**Cavia porcellus Uncharacterized protein (Clasp2)**

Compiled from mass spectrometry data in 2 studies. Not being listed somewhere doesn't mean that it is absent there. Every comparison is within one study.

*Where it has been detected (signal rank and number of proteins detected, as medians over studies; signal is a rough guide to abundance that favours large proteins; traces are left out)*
• retina; rank 380 of 6600 (1 study)
• sclera; rank 1300 of 6100 (1 study)
• choroid; rank 1500 of 6700 (1 study)

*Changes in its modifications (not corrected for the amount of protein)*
• S674 phosphorylation (XP_023422295.1): aortic constriction plus isoproterenol heart failure vs sham control — left ventricle free wall of guinea pig hearts — 2× lower (n=4)